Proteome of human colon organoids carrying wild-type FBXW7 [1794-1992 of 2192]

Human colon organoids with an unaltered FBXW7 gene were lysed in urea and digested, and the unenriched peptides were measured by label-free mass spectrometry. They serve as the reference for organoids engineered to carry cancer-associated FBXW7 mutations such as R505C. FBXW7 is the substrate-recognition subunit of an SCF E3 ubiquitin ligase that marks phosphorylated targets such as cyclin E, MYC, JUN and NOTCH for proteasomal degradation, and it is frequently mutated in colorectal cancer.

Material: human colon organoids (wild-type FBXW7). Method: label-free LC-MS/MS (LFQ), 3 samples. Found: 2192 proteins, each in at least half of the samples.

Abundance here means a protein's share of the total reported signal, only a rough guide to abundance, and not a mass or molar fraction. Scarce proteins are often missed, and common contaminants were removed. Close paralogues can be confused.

| Rank | Gene | Description | Share (ppm) |
| --- | --- | --- | --- |
| 1794 | CNN3 | Calponin-3 | 55 |
| 1795 | IDE | Insulin-degrading enzyme | 55 |
| 1796 | MCTS1 | Malignant T-cell-amplified sequence 1 | 55 |
| 1797 | LZTFL1 | Leucine zipper transcription factor-like protein 1 | 55 |
| 1798 | HOOK1 | Protein Hook homolog 1 | 55 |
| 1799 | TSFM | Elongation factor Ts, mitochondrial | 55 |
| 1800 | UBFD1 | Ubiquitin domain-containing protein UBFD1 | 55 |
| 1801 | CORO1A | Coronin-1A | 55 |
| 1802 | B4DS79 | cDNA FLJ56828, highly similar to Adapter-relatedprotein complex 1 beta-1 subunit | 55 |
| 1803 | ATE1 | Arginyl-tRNA--protein transferase 1 | 55 |
| 1804 | TGOLN2 | Trans-Golgi network integral membrane protein 2 | 55 |
| 1805 | RPL19 | Large ribosomal subunit protein eL19 | 55 |
| 1806 | CLIP2 | CAP-Gly domain-containing linker protein 2 | 55 |
| 1807 | ESYT2 | Extended synaptotagmin-2 | 55 |
| 1808 | DNAJC13 | DnaJ homolog subfamily C member 13 | 55 |
| 1809 | PPP4R2 | Serine/threonine-protein phosphatase 4 regulatory subunit 2 | 54 |
| 1810 | ELMO3 | Engulfment and cell motility protein 3 | 54 |
| 1811 | CDK5 | Cyclin-dependent kinase 5 | 54 |
| 1812 | SDCBP2 | Syntenin-2 | 54 |
| 1813 | DNAJC7 | DnaJ homolog subfamily C member 7 | 54 |
| 1814 | NUP160 | Nuclear pore complex protein Nup160 | 54 |
| 1815 | MAPK13 | Mitogen-activated protein kinase 13 | 54 |
| 1816 | PDLIM2 | PDZ and LIM domain protein 2 | 54 |
| 1817 | NMRAL1 | NmrA-like family domain-containing protein 1 | 54 |
| 1818 | MRPL1 | Large ribosomal subunit protein uL1m | 54 |
| 1819 | CUL3 | Cullin-3 | 54 |
| 1820 | GSDMD | Gasdermin-D | 54 |
| 1821 | CLASP1 | CLIP-associating protein 1 | 54 |
| 1822 | ZNF326 | DBIRD complex subunit ZNF326 | 54 |
| 1823 | MRI1 | Methylthioribose-1-phosphate isomerase | 54 |
| 1824 | BAG6 | Large proline-rich protein BAG6 | 54 |
| 1825 | CHMP2A | Charged multivesicular body protein 2a | 54 |
| 1826 | FAM169A | Soluble lamin-associated protein of 75 kDa | 54 |
| 1827 | CSTF1 | Cleavage stimulation factor subunit 1 | 54 |
| 1828 | NUP153 | Nuclear pore complex protein Nup153 | 54 |
| 1829 | SCLY | Selenocysteine lyase | 54 |
| 1830 | PSPH | Phosphoserine phosphatase | 54 |
| 1831 | DDX27 | Probable ATP-dependent RNA helicase DDX27 | 53 |
| 1832 | UGT1A6 | UDP-glucuronosyltransferase 1A6 | 53 |
| 1833 | SF3B6 | Splicing factor 3B subunit 6 | 53 |
| 1834 | RUFY1 | RUN and FYVE domain-containing protein 1 | 53 |
| 1835 | WDR11 | WD repeat-containing protein 11 | 53 |
| 1836 | FAM107B | Protein FAM107B | 53 |
| 1837 | CPT2 | Carnitine O-palmitoyltransferase 2, mitochondrial | 53 |
| 1838 | ANXA9 | Annexin A9 | 53 |
| 1839 | GFM1 | Elongation factor G, mitochondrial | 53 |
| 1840 | METAP2 | Methionine aminopeptidase 2 | 53 |
| 1841 | YTHDF3 | YTH domain-containing family protein 3 | 53 |
| 1842 | ARHGEF7 | Rho guanine nucleotide exchange factor 7 | 53 |
| 1843 | NUDCD3 | NudC domain-containing protein 3 | 53 |
| 1844 | RPL28 | Large ribosomal subunit protein eL28 | 53 |
| 1845 | RPS6KA3 | Ribosomal protein S6 kinase alpha-3 | 53 |
| 1846 | MYBBP1A | Myb-binding protein 1A | 52 |
| 1847 | CCAR1 | Cell division cycle and apoptosis regulator protein 1 | 52 |
| 1848 | NUP85 | Nuclear pore complex protein Nup85 | 52 |
| 1849 | RNF114 | E3 ubiquitin-protein ligase RNF114 | 52 |
| 1850 | PFAS | Phosphoribosylformylglycinamidine synthase | 52 |
| 1851 | HSPBP1 | Hsp70-binding protein 1 | 52 |
| 1852 | COG3 | Conserved oligomeric Golgi complex subunit 3 | 52 |
| 1853 | RFC4 | Replication factor C subunit 4 | 52 |
| 1854 | FNTA | Protein farnesyltransferase/geranylgeranyltransferase type-1 subunit alpha | 52 |
| 1855 | RAB3D | Ras-related protein Rab-3D | 52 |
| 1856 | PRKAG1 | 5'-AMP-activated protein kinase subunit gamma-1 | 52 |
| 1857 | NHLRC2 | NHL repeat-containing protein 2 | 52 |
| 1858 | LSM14A | Protein LSM14 homolog A | 51 |
| 1859 | PTER | N-acetyltaurine hydrolase | 51 |
| 1860 | RBX1 | E3 ubiquitin-protein ligase RBX1 | 51 |
| 1861 | COG8 | Conserved oligomeric Golgi complex subunit 8 | 51 |
| 1862 | TBCD | Tubulin-specific chaperone D | 51 |
| 1863 | ERAP1 | Endoplasmic reticulum aminopeptidase 1 | 51 |
| 1864 | UTRN | Utrophin | 51 |
| 1865 | ACBD3 | Golgi resident protein GCP60 | 51 |
| 1866 | AP3M1 | AP-3 complex subunit mu-1 | 51 |
| 1867 | HDHD3 | Haloacid dehalogenase-like hydrolase domain-containing protein 3 | 51 |
| 1868 | PLEKHA6 | Pleckstrin homology domain-containing family A member 6 | 51 |
| 1869 | PSMB9 | Proteasome subunit beta type-9 | 51 |
| 1870 | CHERP | Calcium homeostasis endoplasmic reticulum protein | 51 |
| 1871 | DPYSL3 | Dihydropyrimidinase-related protein 3 | 51 |
| 1872 | GBF1 | Golgi-specific brefeldin A-resistance guanine nucleotide exchange factor 1 | 51 |
| 1873 | AACS | Acetoacetyl-CoA synthetase | 51 |
| 1874 | WRNIP1 | ATPase WRNIP1 | 50 |
| 1875 | GCC2 | GRIP and coiled-coil domain-containing protein 2 | 50 |
| 1876 | CSTF3 | Cleavage stimulation factor subunit 3 | 50 |
| 1877 | SAP18 | Histone deacetylase complex subunit SAP18 | 50 |
| 1878 | TNPO3 | Transportin-3 | 50 |
| 1879 | SMU1 | WD40 repeat-containing protein SMU1 | 50 |
| 1880 | WASHC2A/WASHC2C | WASH complex subunit 2A | 50 |
| 1881 | TFRC | Transferrin receptor protein 1 | 50 |
| 1882 | ISYNA1 | Inositol-3-phosphate synthase 1 | 50 |
| 1883 | GIGYF2 | GRB10-interacting GYF protein 2 | 50 |
| 1884 | GRPEL1 | GrpE protein homolog 1, mitochondrial | 50 |
| 1885 | GALK2 | N-acetylgalactosamine kinase | 50 |
| 1886 | EFL1 | Elongation factor-like GTPase 1 | 49 |
| 1887 | HSD17B8 | (3R)-3-hydroxyacyl-CoA dehydrogenase | 49 |
| 1888 | ABI1 | Abl interactor 1 | 49 |
| 1889 | SNX6 | Sorting nexin-6 | 49 |
| 1890 | SPINT1 | Kunitz-type protease inhibitor 1 | 49 |
| 1891 | ZRANB2 | Zinc finger Ran-binding domain-containing protein 2 | 49 |
| 1892 | TSPAN14 | Tetraspanin-14 | 49 |
| 1893 | ARHGDIB | Rho GDP-dissociation inhibitor 2 | 49 |
| 1894 | UBA5 | Ubiquitin-like modifier-activating enzyme 5 | 49 |
| 1895 | HS1BP3 | HCLS1-binding protein 3 | 49 |
| 1896 | LYN | Tyrosine-protein kinase Lyn | 48 |
| 1897 | NDUFS3 | NADH dehydrogenase [ubiquinone] iron-sulfur protein 3, mitochondrial | 48 |
| 1898 | SNTB1 | Beta-1-syntrophin | 48 |
| 1899 | DDC | Aromatic-L-amino-acid decarboxylase | 48 |
| 1900 | TUBG1/TUBG2 | Tubulin gamma-1 chain | 48 |
| 1901 | EIF4EBP1 | Eukaryotic translation initiation factor 4E-binding protein 1 | 48 |
| 1902 | VAPA | Vesicle-associated membrane protein-associated protein A | 48 |
| 1903 | GM2A | Ganglioside GM2 activator | 48 |
| 1904 | CDKN2AIP | CDKN2A-interacting protein | 48 |
| 1905 | PARD6B | Partitioning defective 6 homolog beta | 48 |
| 1906 | CISD2 | CDGSH iron-sulfur domain-containing protein 2 | 48 |
| 1907 | RRS1 | Ribosome biogenesis regulatory protein homolog | 48 |
| 1908 | PDS5A | Sister chromatid cohesion protein PDS5 homolog A | 47 |
| 1909 | EEFSEC | Selenocysteine-specific elongation factor | 47 |
| 1910 | IPO4 | Importin-4 | 47 |
| 1911 | KDM1A | Lysine-specific histone demethylase 1A | 47 |
| 1912 | BCAT1 | Branched-chain-amino-acid aminotransferase, cytosolic | 47 |
| 1913 | PCK2 | Phosphoenolpyruvate carboxykinase [GTP], mitochondrial | 47 |
| 1914 | FBLL1 | RNA 2'-O-methyltransferase FBLL1 | 46 |
| 1915 | ASH2L | Set1/Ash2 histone methyltransferase complex subunit ASH2 | 46 |
| 1916 | WDR82 | WD repeat-containing protein 82 | 46 |
| 1917 | STXBP3 | Syntaxin-binding protein 3 | 46 |
| 1918 | EIF2B2 | Translation initiation factor eIF2B subunit beta | 46 |
| 1919 | CA2 | Carbonic anhydrase 2 | 46 |
| 1920 | EIF2B5 | Translation initiation factor eIF2B subunit epsilon | 46 |
| 1921 | GYG1 | Glycogenin-1 | 46 |
| 1922 | RFC5 | Replication factor C subunit 5 | 46 |
| 1923 | ARPC1A | Actin-related protein 2/3 complex subunit 1A | 46 |
| 1924 | EIF2B3 | Translation initiation factor eIF2B subunit gamma | 46 |
| 1925 | LARP1 | La-related protein 1 | 45 |
| 1926 | TET1 | Methylcytosine dioxygenase TET1 | 45 |
| 1927 | AQR | RNA helicase aquarius | 45 |
| 1928 | TOM1 | Target of Myb1 membrane trafficking protein | 45 |
| 1929 | AATF | Protein AATF | 45 |
| 1930 | DHX38 | Pre-mRNA-splicing factor ATP-dependent RNA helicase PRP16 | 45 |
| 1931 | INTS3 | Integrator complex subunit 3 | 45 |
| 1932 | EPS15L1 | Epidermal growth factor receptor substrate 15-like 1 | 45 |
| 1933 | LSM1 | U6 snRNA-associated Sm-like protein LSm1 | 45 |
| 1934 | BABAM2 | BRISC and BRCA1-A complex member 2 | 45 |
| 1935 | PPT1 | Palmitoyl-protein thioesterase 1 | 44 |
| 1936 | XPO5 | Exportin-5 | 44 |
| 1937 | SERPINB9 | Serpin B9 | 44 |
| 1938 | ADAM9 | Disintegrin and metalloproteinase domain-containing protein 9 | 44 |
| 1939 | CASP8 | Caspase-8 | 44 |
| 1940 | DLAT | Dihydrolipoyllysine-residue acetyltransferase component of pyruvate dehydrogenase complex, mitochondrial | 44 |
| 1941 | ARHGAP17 | Rho GTPase-activating protein 17 | 44 |
| 1942 | SMC2 | Structural maintenance of chromosomes protein 2 | 44 |
| 1943 | CPSF3 | Cleavage and polyadenylation specificity factor subunit 3 | 44 |
| 1944 | BACC1 | BPTF-associated chromatin complex component 1 | 43 |
| 1945 | GYS1 | Glycogen [starch] synthase, muscle | 43 |
| 1946 | FCHO2 | F-BAR domain only protein 2 | 43 |
| 1947 | MYO1E | Unconventional myosin-Ie | 43 |
| 1948 | UBE2K | Ubiquitin-conjugating enzyme E2 K | 43 |
| 1949 | RNF40 | E3 ubiquitin-protein ligase BRE1B | 43 |
| 1950 | MACC1 | Metastasis-associated in colon cancer protein 1 | 43 |
| 1951 | CHD4 | Chromodomain-helicase-DNA-binding protein 4 | 43 |
| 1952 | DNAAF5 | Dynein axonemal assembly factor 5 | 43 |
| 1953 | COPS7B | COP9 signalosome complex subunit 7b | 43 |
| 1954 | POLR2C | DNA-directed RNA polymerase II subunit RPB3 | 43 |
| 1955 | PPIL3 | Peptidyl-prolyl cis-trans isomerase-like 3 | 43 |
| 1956 | FADD | FAS-associated death domain protein | 43 |
| 1957 | EPN1 | Epsin-1 | 43 |
| 1958 | RPP30 | Ribonuclease P protein subunit p30 | 43 |
| 1959 | SUPT5H | Transcription elongation factor SPT5 | 43 |
| 1960 | SLC1A5 | Neutral amino acid transporter B(0) | 43 |
| 1961 | PIN4 | Peptidyl-prolyl cis-trans isomerase NIMA-interacting 4 | 43 |
| 1962 | HAGH | Hydroxyacylglutathione hydrolase, mitochondrial | 42 |
| 1963 | PRCP | Lysosomal Pro-X carboxypeptidase | 42 |
| 1964 | BUD31 | Protein BUD31 homolog | 42 |
| 1965 | CCDC25 | Coiled-coil domain-containing protein 25 | 42 |
| 1966 | HSPA14 | Heat shock 70 kDa protein 14 | 42 |
| 1967 | EPS8 | Epidermal growth factor receptor kinase substrate 8 | 42 |
| 1968 | TSG101 | Tumor susceptibility gene 101 protein | 42 |
| 1969 | COG2 | Conserved oligomeric Golgi complex subunit 2 | 42 |
| 1970 | CWC15 | Spliceosome-associated protein CWC15 homolog | 42 |
| 1971 | FAM98A | Protein FAM98A | 42 |
| 1972 | DDX18 | ATP-dependent RNA helicase DDX18 | 42 |
| 1973 | EXOSC2 | Exosome complex component RRP4 | 42 |
| 1974 | NEDD4 | E3 ubiquitin-protein ligase NEDD4 | 42 |
| 1975 | WBP11 | WW domain-binding protein 11 | 42 |
| 1976 | TIMM44 | Mitochondrial import inner membrane translocase subunit TIM44 | 41 |
| 1977 | CISD1 | CDGSH iron-sulfur domain-containing protein 1 | 41 |
| 1978 | ORC4 | Origin recognition complex subunit 4 | 41 |
| 1979 | GOLM1 | Golgi membrane protein 1 | 41 |
| 1980 | PAIP1 | Polyadenylate-binding protein-interacting protein 1 | 41 |
| 1981 | SMCHD1 | Structural maintenance of chromosomes flexible hinge domain-containing protein 1 | 41 |
| 1982 | ARL6IP4 | ADP-ribosylation factor-like protein 6-interacting protein 4 | 41 |
| 1983 | ATRX | Transcriptional regulator ATRX | 41 |
| 1984 | TLN2 | Talin-2 | 41 |
| 1985 | NIF3L1 | NIF3-like protein 1 | 41 |
| 1986 | GNL1 | Guanine nucleotide-binding protein-like 1 | 41 |
| 1987 | SDCBP | Syntenin-1 | 41 |
| 1988 | SLTM | SAFB-like transcription modulator | 40 |
| 1989 | PWP2 | Periodic tryptophan protein 2 homolog | 40 |
| 1990 | NOP2 | 28S rRNA (cytosine(4447)-C(5))-methyltransferase | 40 |
| 1991 | UBTF | Nucleolar transcription factor 1 | 40 |
| 1992 | ADPRS | ADP-ribosylhydrolase ARH3 | 39 |